# PAP22, Purple acid phosphatase 22, Arabidopsis thaliana

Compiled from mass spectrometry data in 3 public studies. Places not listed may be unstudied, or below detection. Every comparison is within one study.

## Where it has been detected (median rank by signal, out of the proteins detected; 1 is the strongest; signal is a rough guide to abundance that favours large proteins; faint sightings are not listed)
* root; no. 1800 of 6600 (3 studies, 630 to 4200)

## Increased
* 150 mM NaCl (24 h) vs control medium, in roots of 21-day-old Arabidopsis thaliana Col-0 seedlings: 1.9x (n=3)

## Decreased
* 48 h phosphate resupply vs continued phosphate starvation, in shoots of Arabidopsis thaliana seedlings: 3.2x (n=4)